# Protein content of neural retina from naive and LCMV clone 13-infected female C57BL/6 mice (rows 1–484 of 5332)

Neural retinas were dissected from both eyes of adult female C57BL/6 mice and pooled per animal. The mice were either naive or had been infected with lymphocytic choriomeningitis virus (LCMV) clone 13, a persistent strain that causes chronic systemic immune activation. The profile pools animals taken 1, 8 and 28 weeks after infection with age-matched controls. The retinal pigment epithelium and choroid were collected separately and are not included.

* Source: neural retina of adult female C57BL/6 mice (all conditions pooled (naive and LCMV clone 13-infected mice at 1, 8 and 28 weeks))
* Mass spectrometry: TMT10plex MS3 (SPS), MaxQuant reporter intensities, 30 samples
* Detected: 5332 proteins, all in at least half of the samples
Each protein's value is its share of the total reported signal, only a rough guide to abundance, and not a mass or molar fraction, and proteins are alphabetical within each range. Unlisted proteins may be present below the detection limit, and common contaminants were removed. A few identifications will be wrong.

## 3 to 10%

| gene name | name |
| --- | --- |
| Eno1 | Alpha-enolase |

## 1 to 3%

| symbol | protein name |
| --- | --- |
| Gapdh | Glyceraldehyde-3-phosphate dehydrogenase |
| H3c2 | Histone H3.2 |
| H4c1 | Histone H4 |
| Pkm | Pyruvate kinase PKM |
| Sag | S-arrestin |
| Tuba1b | Tubulin alpha-1B chain |

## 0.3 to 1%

| gene | protein name |
| --- | --- |
| Actb | Actin, cytoplasmic 1 |
| Aldoa | Fructose-bisphosphate aldolase A |
| Atp1a3 | Sodium/potassium-transporting ATPase subunit alpha-3 |
| Atp5f1a | ATP synthase F(1) complex subunit alpha, mitochondrial |
| Atp5f1b | ATP synthase F(1) complex catalytic subunit beta, mitochondrial |
| Ckb | Creatine kinase B-type |
| Cltc | Clathrin heavy chain 1 |
| Dpysl2 | Dihydropyrimidinase-related protein 2 |
| Dync1h1 | Cytoplasmic dynein 1 heavy chain 1 |
| Epb41l2 | Band 4.1-like protein 2 |
| Glul | Glutamine synthetase |
| Gnat1 | Guanine nucleotide-binding protein G(t) subunit alpha-1 |
| Gnb1 | Guanine nucleotide-binding protein G(I)/G(S)/G(T) subunit beta-1 |
| Got2 | Aspartate aminotransferase, mitochondrial |
| Gpi | Glucose-6-phosphate isomerase |
| H1-2 | Histone H1.2 |
| H1-4 | Histone H1.4 |
| H3-3a/H3-5 | Histone H3.3 |
| Hist1h2ap/Hist1h2ao/Hist1h2an/… | Histone H2A type 1-P |
| Hnrnpa2b1 | Heterogeneous nuclear ribonucleoproteins A2/B1 |
| Hsp90aa1 | Heat shock protein HSP 90-alpha |
| Hspa8 | Heat shock cognate 71 kDa protein |
| Ldha | L-lactate dehydrogenase A chain |
| Lmnb1 | Lamin-B1 |
| Mdh1 | Malate dehydrogenase, cytoplasmic |
| Ncam1 | Neural cell adhesion molecule 1 |
| Nsf | Vesicle-fusing ATPase |
| Pdc | Phosducin |
| Pgam1 | Phosphoglycerate mutase 1 |
| Pgk1 | Phosphoglycerate kinase 1 |
| Rbp3 | Retinol-binding protein 3 |
| Rho | Rhodopsin |
| Rps27a/Uba52/Ubb/… | Ubiquitin-ribosomal protein eS31 fusion protein |
| Slc25a4 | ADP/ATP translocase 1 |
| Sptan1 | Spectrin alpha chain, non-erythrocytic 1 |
| Sptbn1 | Spectrin beta chain, non-erythrocytic 1 |
| Stxbp1 | Syntaxin-binding protein 1 |
| Tkt | Transketolase |
| Tpi1 | Triosephosphate isomerase |
| Tubb4b | Tubulin beta-4B chain |
| Vdac1 | Non-selective voltage-gated ion channel VDAC1 |
| Vim | Vimentin |

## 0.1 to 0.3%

| symbol | protein name |
| --- | --- |
| Acly | ATP-citrate synthase |
| Aco2 | Aconitate hydratase, mitochondrial |
| Actn4 | Alpha-actinin-4 |
| Ahcy | Adenosylhomocysteinase |
| Aldoc | Fructose-bisphosphate aldolase C |
| Anp32a | Acidic leucine-rich nuclear phosphoprotein 32 family member A |
| Anp32e | Acidic leucine-rich nuclear phosphoprotein 32 family member E |
| Atp1a1 | Sodium/potassium-transporting ATPase subunit alpha-1 |
| Atp2b1 | Plasma membrane calcium-transporting ATPase 1 |
| Atp5f1c | ATP synthase F(1) complex subunit gamma, mitochondrial |
| Atp5pd | ATP synthase peripheral stalk subunit d, mitochondrial |
| Atp6v1a | V-type proton ATPase catalytic subunit A |
| Basp1 | Brain acid soluble protein 1 |
| Ca2 | Carbonic anhydrase 2 |
| Calm3/Calm2/Calm1 | Calmodulin-3 |
| Calr | Calreticulin |
| Camk2d | Calcium/calmodulin-dependent protein kinase type II subunit delta |
| Cand1 | Cullin-associated NEDD8-dissociated protein 1 |
| Canx | Calnexin |
| Cct2 | T-complex protein 1 subunit beta |
| Cct8 | T-complex protein 1 subunit theta |
| Cfl1 | Cofilin-1 |
| Crocc | Rootletin |
| Cs | Citrate synthase, mitochondrial |
| Dnm1 | Dynamin-1 |
| Eef1a1 | Elongation factor 1-alpha 1 |
| Eef2 | Elongation factor 2 |
| Eno2 | Gamma-enolase |
| Gdi1 | Rab GDP dissociation inhibitor alpha |
| Gdi2 | Rab GDP dissociation inhibitor beta |
| Glo1 | Lactoylglutathione lyase |
| Gnao1 | Guanine nucleotide-binding protein G(o) subunit alpha |
| Gngt1 | Guanine nucleotide-binding protein G(T) subunit gamma-T1 |
| Got1 | Aspartate aminotransferase, cytoplasmic |
| Grk1 | Rhodopsin kinase GRK1 |
| H1-0 | Histone H1.0 |
| H1-5 | Histone H1.5 |
| Hba | Hemoglobin subunit alpha |
| Hbb-b1/Hbb-b2 | Hemoglobin subunit beta-1 |
| Hk1 | Hexokinase-1 |
| Hmgb1 | High mobility group protein B1 |
| Hmgb2 | High mobility group protein B2 |
| Hnrnpd | Heterogeneous nuclear ribonucleoprotein D0 |
| Hnrnpk | Heterogeneous nuclear ribonucleoprotein K |
| Hnrnpu | Heterogeneous nuclear ribonucleoprotein U |
| Hp1bp3 | Heterochromatin protein 1-binding protein 3 |
| Hspa4 | Heat shock 70 kDa protein 4 |
| Hspa4l | Heat shock 70 kDa protein 4L |
| Hspa5 | Endoplasmic reticulum chaperone BiP |
| Hspd1 | 60 kDa heat shock protein, mitochondrial |
| Immt | MICOS complex subunit Mic60 |
| Ldhb | L-lactate dehydrogenase B chain |
| Macroh2a1 | Core histone macro-H2A.1 |
| Map1b | Microtubule-associated protein 1B |
| Map2 | Microtubule-associated protein 2 |
| Map4 | Microtubule-associated protein 4 |
| Matr3 | Matrin-3 |
| Mdh2 | Malate dehydrogenase, mitochondrial |
| Mecp2 | Methyl-CpG-binding protein 2 |
| Mtco2 | Cytochrome c oxidase subunit 2 |
| Ncl | Nucleolin |
| Ndufs1 | NADH-ubiquinone oxidoreductase 75 kDa subunit, mitochondrial |
| Nono | Non-POU domain-containing octamer-binding protein |
| P4hb | Protein disulfide-isomerase |
| Pde6a | Rod cGMP-specific 3',5'-cyclic phosphodiesterase subunit alpha |
| Pde6b | Rod cGMP-specific 3',5'-cyclic phosphodiesterase subunit beta |
| Pfkl | ATP-dependent 6-phosphofructokinase, liver type |
| Pfkp | ATP-dependent 6-phosphofructokinase, platelet type |
| Ppia | Peptidyl-prolyl cis-trans isomerase A |
| Prdx2 | Peroxiredoxin-2 |
| Prdx6 | Peroxiredoxin-6 |
| Prph2 | Peripherin-2 |
| Psip1 | PC4 and SFRS1-interacting protein |
| Rcvrn | Recoverin |
| Rlbp1 | Retinaldehyde-binding protein 1 |
| Sfpq | Splicing factor, proline- and glutamine-rich |
| Slc25a3 | Solute carrier family 25 member 3 |
| Sod1 | Superoxide dismutase [Cu-Zn] |
| Spock2 | Testican-2 |
| Stip1 | Stress-induced-phosphoprotein 1 |
| Stx1b | Syntaxin-1B |
| Syt1 | Synaptotagmin-1 |
| Taldo1 | Transaldolase |
| Tf | Serotransferrin |
| Top2b | DNA topoisomerase 2-beta |
| Tubb5 | Tubulin beta-5 chain |
| Uba1 | Ubiquitin-like modifier-activating enzyme 1 |
| Vcp | Transitional endoplasmic reticulum ATPase |
| Ywhae | 14-3-3 protein epsilon |
| Ywhaz | 14-3-3 protein zeta/delta |

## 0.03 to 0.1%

| gene | protein |
| --- | --- |
| Aak1 | AP2-associated protein kinase 1 |
| Aars1 | Alanine--tRNA ligase, cytoplasmic |
| Abat | 4-aminobutyrate aminotransferase, mitochondrial |
| Abca4 | Retinal-specific phospholipid-transporting ATPase ABCA4 |
| Acat1 | Acetyl-CoA acetyltransferase, mitochondrial |
| Acin1 | Apoptotic chromatin condensation inducer in the nucleus |
| Acsl6 | Long-chain-fatty-acid--CoA ligase 6 |
| Actc1/Acta2/Actg2 | Actin, alpha cardiac muscle 1 |
| Add1 | Alpha-adducin |
| Adh5 | Alcohol dehydrogenase class-3 |
| Agpat3 | 1-acyl-sn-glycerol-3-phosphate acyltransferase gamma |
| Ahcyl1 | S-adenosylhomocysteine hydrolase-like protein 1 |
| Akr1b1 | Aldo-keto reductase family 1 member B1 |
| Aldh1a1 | Aldehyde dehydrogenase 1A1 |
| Amph | Amphiphysin |
| Ank2 | Ankyrin-2 |
| Anxa5 | Annexin A5 |
| Anxa6 | Annexin A6 |
| Ap1b1 | AP-1 complex subunit beta-1 |
| Ap2a1 | AP-2 complex subunit alpha-1 |
| Ap2a2 | AP-2 complex subunit alpha-2 |
| Ap2b1 | AP-2 complex subunit beta |
| Ap2m1 | AP-2 complex subunit mu |
| Ap3b2 | AP-3 complex subunit beta-2 |
| Arf1/Arf3 | ADP-ribosylation factor 1 |
| Arrb1 | Beta-arrestin-1 |
| Atp1b1 | Sodium/potassium-transporting ATPase subunit beta-1 |
| Atp1b2 | Sodium/potassium-transporting ATPase subunit beta-2 |
| Atp2a2 | Sarcoplasmic/endoplasmic reticulum calcium ATPase 2 |
| Atp5pb | ATP synthase peripheral stalk subunit b, mitochondrial |
| Atp5po | ATP synthase peripheral stalk subunit OSCP, mitochondrial |
| Atp6v0a1 | V-type proton ATPase 116 kDa subunit a 1 |
| Atp6v0d1 | V-type proton ATPase subunit d 1 |
| Atp6v1b2 | V-type proton ATPase subunit B, brain isoform |
| Atp6v1c1 | V-type proton ATPase subunit C 1 |
| Atp6v1e1 | V-type proton ATPase subunit E 1 |
| Atp6v1h | V-type proton ATPase subunit H |
| Bin1 | Myc box-dependent-interacting protein 1 |
| Bpnt1 | 3'(2'),5'-bisphosphate nucleotidase 1 |
| Bsg | Basigin |
| Cadm1 | Cell adhesion molecule 1 |
| Cadm2 | Cell adhesion molecule 2 |
| Cadps | Calcium-dependent secretion activator 1 |
| Calb1 | Calbindin |
| Calb2 | Calretinin |
| Cap1 | Adenylyl cyclase-associated protein 1 |
| Cbx3 | Chromobox protein homolog 3 |
| Cct3 | T-complex protein 1 subunit gamma |
| Cct4 | T-complex protein 1 subunit delta |
| Cct5 | T-complex protein 1 subunit epsilon |
| Cct6a | T-complex protein 1 subunit zeta |
| Cct7 | T-complex protein 1 subunit eta |
| Cdc37 | Hsp90 co-chaperone Cdc37 |
| Cdc42 | Cell division control protein 42 homolog |
| Cisd1 | CDGSH iron-sulfur domain-containing protein 1 |
| Ckmt1 | Creatine kinase U-type, mitochondrial |
| Clta | Clathrin light chain A |
| Cltb | Clathrin light chain B |
| Cndp2 | Cytosolic non-specific dipeptidase |
| Cnga1 | Cyclic nucleotide-gated channel alpha-1 |
| Copa | Coatomer subunit alpha |
| Copb1 | Coatomer subunit beta |
| Coro1c | Coronin-1C |
| Cotl1 | Coactosin-like protein |
| Cp | Ceruloplasmin |
| Crmp1 | Dihydropyrimidinase-related protein 1 |
| Cryaa | Alpha-crystallin A chain |
| Cryab | Alpha-crystallin B chain |
| Crybb2 | Beta-crystallin B2 |
| Crym | Ketimine reductase mu-crystallin |
| Cse1l | Exportin-2 |
| Ctbp2 | C-terminal-binding protein 2 |
| Ctnna1 | Catenin alpha-1 |
| Ctsd | Cathepsin D |
| Cul3 | Cullin-3 |
| Dars1 | Aspartate--tRNA ligase, cytoplasmic |
| Dctn1 | Dynactin subunit 1 |
| Dctn2 | Dynactin subunit 2 |
| Ddah1 | N(G),N(G)-dimethylarginine dimethylaminohydrolase 1 |
| Ddah2 | Putative hydrolase DDAH2 |
| Ddb1 | DNA damage-binding protein 1 |
| Ddx1 | ATP-dependent RNA helicase DDX1 |
| Ddx17 | Probable ATP-dependent RNA helicase DDX17 |
| Ddx39b | Spliceosome RNA helicase Ddx39b |
| Ddx5 | Probable ATP-dependent RNA helicase DDX5 |
| Dek | Protein DEK |
| Dhx15 | ATP-dependent RNA helicase DHX15 |
| Dhx9 | ATP-dependent RNA helicase A |
| Dlat | Dihydrolipoyllysine-residue acetyltransferase component of pyruvate dehydrogenase complex, mitochondrial |
| Dld | Dihydrolipoyl dehydrogenase, mitochondrial |
| Dmxl2 | DmX-like protein 2 |
| Dnm1l | Dynamin-1-like protein |
| Dnm3 | Dynamin-3 |
| Dpysl3 | Dihydropyrimidinase-related protein 3 |
| Dpysl4 | Dihydropyrimidinase-related protein 4 |
| Dpysl5 | Dihydropyrimidinase-related protein 5 |
| Dstn | Destrin |
| Dync1li1 | Cytoplasmic dynein 1 light intermediate chain 1 |
| Eef1g | Elongation factor 1-gamma |
| Eftud2 | 116 kDa U5 small nuclear ribonucleoprotein component |
| Eif2s3x/Eif2s3y | Eukaryotic translation initiation factor 2 subunit 3, X-linked |
| Eif4a1 | Eukaryotic initiation factor 4A-I |
| Eif4a3 | Eukaryotic initiation factor 4A-III |
| Epb41 | Protein 4.1 |
| Epb41l3 | Band 4.1-like protein 3 |
| Eprs1 | Bifunctional glutamate/proline--tRNA ligase |
| Erlin2 | Erlin-2 |
| Esd | S-formylglutathione hydrolase |
| Ezr | Ezrin |
| Fam169a | Soluble lamin-associated protein of 75 kDa |
| Fasn | Fatty acid synthase |
| Fh | Fumarate hydratase, mitochondrial |
| Fkbp4 | Peptidyl-prolyl cis-trans isomerase FKBP4 |
| Flna | Filamin-A |
| Fscn1 | Fascin |
| Fus | RNA-binding protein FUS |
| G6pdx | Glucose-6-phosphate 1-dehydrogenase X |
| Ganab | Neutral alpha-glucosidase AB |
| Gfap | Glial fibrillary acidic protein |
| Glod4 | Glyoxalase domain-containing protein 4 |
| Gls | Glutaminase kidney isoform, mitochondrial |
| Glud1 | Glutamate dehydrogenase 1, mitochondrial |
| Gnb3 | Guanine nucleotide-binding protein G(I)/G(S)/G(T) subunit beta-3 |
| Gstm1 | Glutathione S-transferase Mu 1 |
| Gstp1/Gstp2 | Glutathione S-transferase P 1 |
| Gtf2i | General transcription factor II-I |
| Gucy2e | Retinal guanylyl cyclase 1 |
| Guk1 | Guanylate kinase |
| H1-1 | Histone H1.1 |
| H1-3 | Histone H1.3 |
| H2ac20/Hist2h2aa1 | Histone H2A type 2-C |
| H2az2/H2az1 | Histone H2A.V |
| Hdgf | Hepatoma-derived growth factor |
| Hdgfl3 | Hepatoma-derived growth factor-related protein 3 |
| Hk2 | Hexokinase-2 |
| Hmga1 | High mobility group protein HMG-I/HMG-Y |
| Hmgn1 | Non-histone chromosomal protein HMG-14 |
| Hmgn2 | Non-histone chromosomal protein HMG-17 |
| Hnrnpa0 | Heterogeneous nuclear ribonucleoprotein A0 |
| Hnrnpa1 | Heterogeneous nuclear ribonucleoprotein A1 |
| Hnrnpa3 | Heterogeneous nuclear ribonucleoprotein A3 |
| Hnrnpab | Heterogeneous nuclear ribonucleoprotein A/B |
| Hnrnpc | Heterogeneous nuclear ribonucleoproteins C1/C2 |
| Hnrnpf | Heterogeneous nuclear ribonucleoprotein F |
| Hnrnph1 | Heterogeneous nuclear ribonucleoprotein H |
| Hnrnpl | Heterogeneous nuclear ribonucleoprotein L |
| Hnrnpm | Heterogeneous nuclear ribonucleoprotein M |
| Hnrnpul2 | Heterogeneous nuclear ribonucleoprotein U-like protein 2 |
| Hprt1 | Hypoxanthine-guanine phosphoribosyltransferase |
| Hsp90ab1 | Heat shock protein HSP 90-beta |
| Hsp90b1 | Endoplasmin |
| Hspa12a | Heat shock 70 kDa protein 12A |
| Hspa1b | Heat shock 70 kDa protein 1B |
| Hspa9 | Stress-70 protein, mitochondrial |
| Hspe1 | 10 kDa heat shock protein, mitochondrial |
| Idh1 | Isocitrate dehydrogenase [NADP] cytoplasmic |
| Idh3a | Isocitrate dehydrogenase [NAD] subunit alpha, mitochondrial |
| Ilf2 | Interleukin enhancer-binding factor 2 |
| Ilf3 | Interleukin enhancer-binding factor 3 |
| Impdh1 | Inosine-5'-monophosphate dehydrogenase 1 |
| Impg1 | Interphotoreceptor matrix proteoglycan 1 |
| Ipo5 | Importin-5 |
| Kars1 | Lysine--tRNA ligase |
| Khsrp | Far upstream element-binding protein 2 |
| Kiaa0513 | Uncharacterized protein KIAA0513 |
| Kif5b | Kinesin-1 heavy chain |
| Kpnb1 | Importin subunit beta-1 |
| Ktn1 | Kinectin |
| Lars2 | Probable leucine--tRNA ligase, mitochondrial |
| Lmna | Prelamin-A/C |
| Lmnb2 | Lamin-B2 |
| Lrpprc | Leucine-rich PPR motif-containing protein, mitochondrial |
| Lta4h | Leukotriene A-4 hydrolase |
| Luc7l2 | Putative RNA-binding protein Luc7-like 2 |
| Macf1 | Microtubule-actin cross-linking factor 1, isoforms 1/2/3/4 |
| Macroh2a2 | Core histone macro-H2A.2 |
| Map1a | Microtubule-associated protein 1A |
| Map6 | Microtubule-associated protein 6 |
| Mapt | Microtubule-associated protein tau |
| Marcks | Myristoylated alanine-rich C-kinase substrate |
| Me1 | NADP-dependent malic enzyme |
| Mpp2 | MAGUK p55 subfamily member 2 |
| Msn | Moesin |
| Myef2 | Myelin expression factor 2 |
| Myh10 | Myosin-10 |
| Myh9 | Myosin-9 |
| Myo5a | Unconventional myosin-Va |
| Myo6 | Unconventional myosin-VI |
| Ndrg2 | Protein NDRG2 |
| Ndufa4 | Cytochrome c oxidase subunit NDUFA4 |
| Ndufs2 | NADH dehydrogenase [ubiquinone] iron-sulfur protein 2, mitochondrial |
| Ndufs6 | NADH dehydrogenase [ubiquinone] iron-sulfur protein 6, mitochondrial |
| Ndufv1 | NADH dehydrogenase [ubiquinone] flavoprotein 1, mitochondrial |
| Nme1 | Nucleoside diphosphate kinase A |
| Npepps | Puromycin-sensitive aminopeptidase |
| Npm1 | Nucleophosmin |
| Ogdh | 2-oxoglutarate dehydrogenase complex component E1 |
| Opa1 | Dynamin-like GTPase OPA1, mitochondrial |
| Opn1sw | Short-wave-sensitive opsin 1 |
| Pabpc1 | Polyadenylate-binding protein 1 |
| Pacsin1 | Protein kinase C and casein kinase substrate in neurons protein 1 |
| Pacsin2 | Protein kinase C and casein kinase substrate in neurons protein 2 |
| Park7 | Parkinson disease protein 7 homolog |
| Pcbp2 | Poly(rC)-binding protein 2 |
| Pcbp3 | Poly(rC)-binding protein 3 |
| Pdha1 | Pyruvate dehydrogenase E1 component subunit alpha, somatic form, mitochondrial |
| Pdhb | Pyruvate dehydrogenase E1 component subunit beta, mitochondrial |
| Pdia3 | Protein disulfide-isomerase A3 |
| Pdia4 | Protein disulfide-isomerase A4 |
| Pea15 | Astrocytic phosphoprotein PEA-15 |
| Pebp1 | Phosphatidylethanolamine-binding protein 1 |
| Pfkm | ATP-dependent 6-phosphofructokinase, muscle type |
| Pfn1 | Profilin-1 |
| Pgd | 6-phosphogluconate dehydrogenase, decarboxylating |
| Pgm1 | Phosphoglucomutase-1 |
| Phpt1 | 14 kDa phosphohistidine phosphatase |
| Pitpna | Phosphatidylinositol transfer protein alpha isoform |
| Plec | Plectin |
| Ppa1 | Inorganic pyrophosphatase |
| Ppid | Peptidyl-prolyl cis-trans isomerase D |
| Ppp2r1a | Serine/threonine-protein phosphatase 2A 65 kDa regulatory subunit A alpha isoform |
| Prdx1 | Peroxiredoxin-1 |
| Prdx5 | Peroxiredoxin-5, mitochondrial |
| Prkar2a | cAMP-dependent protein kinase type II-alpha regulatory subunit |
| Prpf8 | Pre-mRNA-processing-splicing factor 8 |
| Prxl2a | Peroxiredoxin-like 2A |
| Psma6 | Proteasome subunit alpha type-6 |
| Psmd2 | 26S proteasome non-ATPase regulatory subunit 2 |
| Ptma | Prothymosin alpha |
| Ptms | Parathymosin |
| Pura | Transcriptional activator protein Pur-alpha |
| Purb | Transcriptional regulator protein Pur-beta |
| Pygb | Glycogen phosphorylase, brain form |
| Pygm | Glycogen phosphorylase, muscle form |
| Rab10 | Ras-related protein Rab-10 |
| Rab11b/Rab11a | Ras-related protein Rab-11B |
| Rab1a | Ras-related protein Rab-1A |
| Rab3a | Ras-related protein Rab-3A |
| Rab7a | Ras-related protein Rab-7a |
| Rac1/Rac2 | Ras-related C3 botulinum toxin substrate 1 |
| Ran | GTP-binding nuclear protein Ran |
| Rbmxl1 | RNA binding motif protein, X-linked-like-1 |
| Rbp1 | Retinol-binding protein 1 |
| Rdh12 | Retinol dehydrogenase 12 |
| Rgs9 | Regulator of G-protein signaling 9 |
| Rhoa | Transforming protein RhoA |
| Rom1 | Rod outer segment membrane protein 1 |
| Rpl13 | Large ribosomal subunit protein eL13 |
| Rpl13a | Large ribosomal subunit protein uL13 |
| Rpl23a | Large ribosomal subunit protein uL23 |
| Rpl3 | Large ribosomal subunit protein uL3 |
| Rpl31 | Large ribosomal subunit protein eL31 |
| Rpl4 | Large ribosomal subunit protein uL4 |
| Rpl5 | Large ribosomal subunit protein uL18 |
| Rpl6 | Large ribosomal subunit protein eL6 |
| Rpl7 | Large ribosomal subunit protein uL30 |
| Rpl7a | Large ribosomal subunit protein eL8 |
| Rplp0 | Large ribosomal subunit protein uL10 |
| Rpn1 | Dolichyl-diphosphooligosaccharide--protein glycosyltransferase subunit 1 |
| Rps11 | Small ribosomal subunit protein uS17 |
| Rps13 | Small ribosomal subunit protein uS15 |
| Rps17 | Small ribosomal subunit protein eS17 |
| Rps2 | Small ribosomal subunit protein uS5 |
| Rps3 | Small ribosomal subunit protein uS3 |
| Rps3a | Small ribosomal subunit protein eS1 |
| Rps6 | Small ribosomal subunit protein eS6 |
| Rps9 | Small ribosomal subunit protein uS4 |
| Rs1 | Retinoschisin |
| Rtcb | RNA-splicing ligase RtcB homolog |
| Rtn1 | Reticulon-1 |
| Rtn4 | Reticulon-4 |
| Sae1 | SUMO-activating enzyme subunit 1 |
| Sars1 | Serine--tRNA ligase, cytoplasmic |
| Scgn | Secretagogin |
| Scrn1 | Secernin-1 |
| Sdha | Succinate dehydrogenase [ubiquinone] flavoprotein subunit, mitochondrial |
| Sdhb | Succinate dehydrogenase [ubiquinone] iron-sulfur subunit, mitochondrial |
| Septin5 | Septin-5 |
| Septin7 | Septin-7 |
| Set | Protein SET |
| Sf3a1 | Splicing factor 3A subunit 1 |
| Sf3b1 | Splicing factor 3B subunit 1 |
| Sf3b3 | Splicing factor 3B subunit 3 |
| Sfxn5 | Sideroflexin-5 |
| Sh3gl2 | Endophilin-A1 |
| Slc12a5 | Solute carrier family 12 member 5 |
| Slc16a1 | Monocarboxylate transporter 1 |
| Slc1a3 | Excitatory amino acid transporter 1 |
| Slc25a12 | Electrogenic aspartate/glutamate antiporter SLC25A12, mitochondrial |
| Slc25a22 | Mitochondrial glutamate carrier 1 |
| Slc25a5 | ADP/ATP translocase 2 |
| Slc2a1 | Solute carrier family 2, facilitated glucose transporter member 1 |
| Slc3a2 | Amino acid transporter heavy chain SLC3A2 |
| Slc6a11 | Sodium- and chloride-dependent GABA transporter 3 |
| Smc1a | Structural maintenance of chromosomes protein 1A |
| Smc3 | Structural maintenance of chromosomes protein 3 |
| Snap25 | Synaptosomal-associated protein 25 |
| Snap91 | Clathrin coat assembly protein AP180 |
| Snca | Alpha-synuclein |
| Snrnp200 | U5 small nuclear ribonucleoprotein 200 kDa helicase |
| Snrpd3 | Small nuclear ribonucleoprotein Sm D3 |
| Sod2 | Superoxide dismutase [Mn], mitochondrial |
| Sptb | Spectrin beta chain, erythrocytic |
| Srrt | Serrate RNA effector molecule homolog |
| Srsf1 | Serine/arginine-rich splicing factor 1 |
| Ssb | Lupus La protein homolog |
| St13 | Hsc70-interacting protein |
| Stx3 | Syntaxin-3 |
| Sucla2 | Succinate--CoA ligase [ADP-forming] subunit beta, mitochondrial |
| Suclg1 | Succinate--CoA ligase [ADP/GDP-forming] subunit alpha, mitochondrial |
| Sv2b | Synaptic vesicle glycoprotein 2B |
| Syn1 | Synapsin-1 |
| Syncrip | Heterogeneous nuclear ribonucleoprotein Q |
| Synj1 | Synaptojanin-1 |
| Synpr | Synaptoporin |
| Syp | Synaptophysin |
| Tardbp | TAR DNA-binding protein 43 |
| Tcea1 | Transcription elongation factor A protein 1 |
| Tcp1 | T-complex protein 1 subunit alpha |
| Tln2 | Talin-2 |
| Tma7 | Translation machinery-associated protein 7 |
| Tomm70 | Mitochondrial import receptor subunit TOM70 |
| Top1 | DNA topoisomerase 1 |
| Tpm3 | Tropomyosin alpha-3 chain |
| Tpr | Nucleoprotein TPR |
| Trim28 | Transcription intermediary factor 1-beta |
| Tuba4a | Tubulin alpha-4A chain |
| Tubb2a | Tubulin beta-2A chain |
| Tufm | Elongation factor Tu, mitochondrial |
| Txn | Thioredoxin |
| Uba2 | SUMO-activating enzyme subunit 2 |
| Uqcrc1 | Cytochrome b-c1 complex subunit 1, mitochondrial |
| Uqcrc2 | Cytochrome b-c1 complex subunit 2, mitochondrial |
| Uqcrfs1 | Cytochrome b-c1 complex subunit Rieske, mitochondrial |
| Usp5 | Ubiquitin carboxyl-terminal hydrolase 5 |
| Vapa | Vesicle-associated membrane protein-associated protein A |
| Vat1l | Synaptic vesicle membrane protein VAT-1 homolog-like |
| Vdac2 | Non-selective voltage-gated ion channel VDAC2 |
| Vsnl1 | Visinin-like protein 1 |
| Wdr1 | WD repeat-containing protein 1 |
| Xpo1 | Exportin-1 |
| Yars1 | Tyrosine--tRNA ligase, cytoplasmic |
| Ywhab | 14-3-3 protein beta/alpha |
| Ywhag | 14-3-3 protein gamma |
| Ywhaq | 14-3-3 protein theta |

Rod phototransduction proteins are prominent: S-arrestin (Sag), rod transducin alpha (Gnat1), phosducin and rhodopsin, together with the interphotoreceptor retinoid-binding protein Rbp3. Glycolytic enzymes such as enolase, pyruvate kinase, GAPDH and lactate dehydrogenase A rank very high, consistent with the strongly glycolytic metabolism of the retina. The Müller glial enzyme glutamine synthetase and the neuronal sodium pump Atp1a3 are also well represented.